## Streptomyces coelicolor ackA Acetate kinase [Q9L298]

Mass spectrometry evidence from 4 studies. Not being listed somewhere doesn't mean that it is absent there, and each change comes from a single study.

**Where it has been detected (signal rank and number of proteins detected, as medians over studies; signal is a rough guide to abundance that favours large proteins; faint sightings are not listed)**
cultured cells  rank 850 of 1900 (4 studies, 730 to 930)

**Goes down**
strain 2H1I vs wild type [Streptomyces coelicolor colonies grown on SFM agar]: 1.9x (n=3)
strain 9H1A vs wild type [Streptomyces coelicolor colonies grown on SFM agar]: 2.1x (n=3)